# Zinc metalloprotease (rseP) in Acinetobacter baumannii

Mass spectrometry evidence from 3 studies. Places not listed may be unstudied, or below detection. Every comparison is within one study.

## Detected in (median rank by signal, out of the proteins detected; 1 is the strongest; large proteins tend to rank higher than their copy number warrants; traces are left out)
cultured cells — no. 1200 of 2000 (2 studies, 1100 to 1200)

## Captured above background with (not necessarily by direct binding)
Acinetobacter baumannii ATCC 17978 cultures, streptavidin pull-downs after photoaffinity labelling; 1x MIC photoaffinity probe with UV vs DMSO control without probe: quantified only in 1x probe (n=4)
Acinetobacter baumannii ATCC 17978 cultures, streptavidin pull-downs after photoaffinity labelling; 1x MIC photoaffinity probe with UV vs the same probe without UV: quantified only in 1x probe (n=4)